== PSMA4 (Proteasome subunit alpha type), Macaca mulatta ==

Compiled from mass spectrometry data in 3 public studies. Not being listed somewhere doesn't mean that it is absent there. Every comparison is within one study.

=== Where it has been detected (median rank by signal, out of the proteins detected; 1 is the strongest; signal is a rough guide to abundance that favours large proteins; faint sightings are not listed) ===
thymus  no. 320 of 6800 (1 study)
spleen  no. 400 of 6400 (1 study)
pituitary gland  no. 460 of 7200 (1 study)
adrenal gland  no. 540 of 7100 (1 study)
stomach  no. 600 of 6600 (1 study)
seminal plasma  no. 300 of 1600 (1 study)
fallopian tube  no. 610 of 6400 (1 study)
ileocecum  no. 560 of 5300 (1 study)
cecum  no. 650 of 6500 (1 study)
duodenum  no. 620 of 5900 (1 study)
lung  no. 650 of 6200 (1 study)
kidney  no. 730 of 5900 (1 study)
hippocampus  no. 730 of 5800 (1 study)
superior temporal gyrus  no. 750 of 6000 (1 study)
supramarginal gyrus  no. 790 of 6200 (1 study)
uterus  no. 710 of 4800 (1 study)
liver  no. 720 of 4900 (1 study)
facial skin  no. 630 of 3400 (1 study)
skin of back  no. 790 of 5300 (1 study)
femoral artery  no. 690 of 3500 (1 study)
pancreas  no. 890 of 5300 (1 study)
femoral vein  no. 700 of 3300 (1 study)
hypothalamus  no. 960 of 6100 (1 study)
primary visual cortex  no. 460 of 1200 (1 study)
ovary  no. 890 of 4400 (1 study)
aortic arch  no. 980 of 4800 (1 study)
frontal pole  no. 1100 of 6000 (1 study)
carotid artery  no. 970 of 4500 (1 study)
thyroid gland  no. 1100 of 5000 (1 study)
heart  no. 890 of 3300 (1 study)
skeletal muscle  no. 790 of 2000 (1 study)
entorhinal cortex  no. 860 of 1300 (1 study)